**RHTO_00955 (Ribosome biogenesis large subunit GTPase 1) in Rhodotorula toruloides**

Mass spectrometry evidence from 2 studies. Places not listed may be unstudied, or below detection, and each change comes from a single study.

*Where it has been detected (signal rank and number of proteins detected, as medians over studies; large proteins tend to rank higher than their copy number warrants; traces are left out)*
- cultured cells — rank 1500 of 3000 (2 studies)

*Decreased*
- 120 h stationary phase vs 48 h exponential phase [Rhodotorula toruloides cells grown on xylose in batch bioreactors]: 1.8x (n=3)
- 168 h late stationary phase vs 48 h exponential phase [Rhodotorula toruloides cells grown on xylose in batch bioreactors]: 1.8x (n=3)